Pmm2 (Phosphomannomutase) in Rattus norvegicus

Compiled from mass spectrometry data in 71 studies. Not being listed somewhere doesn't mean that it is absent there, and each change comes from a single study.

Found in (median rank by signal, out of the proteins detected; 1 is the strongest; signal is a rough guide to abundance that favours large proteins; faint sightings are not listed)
left ventricle	no. 580 of 5400 (1 study)
NR8383 cells	no. 710 of 6000 (1 study)
right ventricle	no. 670 of 5300 (1 study)
submandibular gland	no. 650 of 4700 (1 study)
left atrium	no. 750 of 5600 (1 study)
right atrium	no. 790 of 5700 (1 study)
prostate	no. 660 of 3900 (1 study)
kidney	no. 910 of 6200 (4 studies, 780 to 1300)
primitive heart tube	no. 1000 of 7100 (1 study)
lung	no. 1100 of 7600 (2 studies, 720 to 1400)
heart left ventricle	no. 730 of 3300 (4 studies, 560 to 770)
urine	no. 580 of 1900 (1 study)
cardiomyocytes	no. 860 of 4000 (3 studies, 660 to 1000)
heart primordium	no. 1200 of 7200 (1 study)
heart	no. 920 of 4200 (9 studies, middle half 640 to 960)
INS-1E cells	no. 1200 of 6300 (2 studies, 1000 to 1300)
trigeminal ganglion	no. 1100 of 4800 (1 study)
liver	no. 940 of 3600 (8 studies, middle half 860 to 1200)
oligodendrocyte precursor cells	no. 930 of 3400 (1 study)
colon	no. 690 of 1800 (1 study)
INS-1 cells	no. 1200 of 5000 (1 study)
spinal cord	no. 1300 of 6700 (2 studies, 170 to 2500)
kidney tubules	no. 1300 of 5900 (1 study)
cultured neuronal cells	no. 1400 of 6300 (1 study)
cardiac fibroblasts	no. 980 of 2800 (1 study)
PC12 cells	no. 1200 of 3700 (2 studies, 590 to 1800)
bone marrow mesenchymal stromal cells	no. 1800 of 7300 (1 study)
spermatids	no. 1400 of 4200 (1 study)
nucleus accumbens	no. 1700 of 5900 (2 studies, 840 to 2500)
cerebrospinal fluid	no. 680 of 990 (1 study)
astrocytes	no. 1300 of 3700 (1 study)
testis	no. 1400 of 4400 (2 studies, 1100 to 1800)
cerebellar white matter	no. 1600 of 4900 (1 study)
RCS cells	no. 1300 of 3400 (1 study)
bronchoalveolar lavage fluid	no. 750 of 1100 (1 study)
cortical neurons	no. 1600 of 4700 (1 study)
thymus	no. 1500 of 3800 (1 study)
glomerulus	no. 1900 of 6200 (1 study)
primary hepatocytes	no. 1100 of 2200 (1 study)
brain	no. 1800 of 5400 (2 studies, 1700 to 2000)
cochlea	no. 1200 of 2000 (1 study)
neurointermediate lobe of pituitary	no. 2300 of 7400 (2 studies, 1800 to 2700)
Sertoli cells	no. 1800 of 4400 (1 study)
cerebral cortex	no. 1900 of 3900 (1 study)
R28 cells	no. 2000 of 4200 (1 study)
cardiomyocyte-neuron co-culture	no. 1500 of 2500 (1 study)
skeletal muscle	no. 1800 of 3400 (1 study)
hippocampus	no. 2300 of 5200 (6 studies, 1400 to 2900)
medial prefrontal cortex	no. 2200 of 4500 (1 study)
cerebellum molecular layer	no. 2400 of 5100 (1 study)
spermatocytes	no. 2300 of 4300 (1 study)
frontal cortex	no. 2700 of 5800 (2 studies, 2300 to 3100)
atrial cardiomyocytes	no. 2900 of 4400 (1 study)

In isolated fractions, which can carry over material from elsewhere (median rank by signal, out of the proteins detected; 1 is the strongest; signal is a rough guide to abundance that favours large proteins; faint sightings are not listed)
INS-1E cells, cytoplasm	no. 610 of 6800 (1 study)
brain, synaptic vesicles	no. 800 of 3200 (1 study)

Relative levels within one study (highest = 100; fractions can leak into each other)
kidney 100, lung 54, testis 42, skeletal muscle 37
fractions of INS-1E cells: cytoplasm 100, whole 30, membranes 7, nucleus 1

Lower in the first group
Tbx18 transduction vs GFP transduction [neonatal rat ventricular myocytes in culture]: 1.4× (n=5)

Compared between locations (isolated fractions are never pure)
brain vs liver [Rattus norvegicus]: 2.3× lower (n=3)
cytoplasm vs total lysate [Rattus norvegicus INS-1E cells]: 2.5× higher (n=3)
membrane fraction vs total lysate [Rattus norvegicus INS-1E cells]: 5.3× lower (n=3)
nucleus vs total lysate [Rattus norvegicus INS-1E cells]: 21× lower (n=3)
tubules vs glomeruli, after ex vivo perifusion [Rattus norvegicus]: 2.2× higher (n=3)
lung vs kidney [Rattus norvegicus]: 2× lower (n=4)
leg muscle vs kidney [Rattus norvegicus]: 2.5× lower (n=4)
testis vs kidney [Rattus norvegicus]: 2.3× lower (n=4)